Title: Caenorhabditis elegans CELE_ZC204.12 – MATH domain-containing protein

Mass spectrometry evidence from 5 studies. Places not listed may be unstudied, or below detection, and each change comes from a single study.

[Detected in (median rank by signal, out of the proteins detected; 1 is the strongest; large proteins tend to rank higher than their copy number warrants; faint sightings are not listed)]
young adult: no. 1800 of 4900 (1 study)
dauer larva: no. 1700 of 3100 (1 study)
whole body: no. 3100 of 4900 (2 studies, 2700 to 3400)
whole animal: no. 4200 of 6000 (1 study)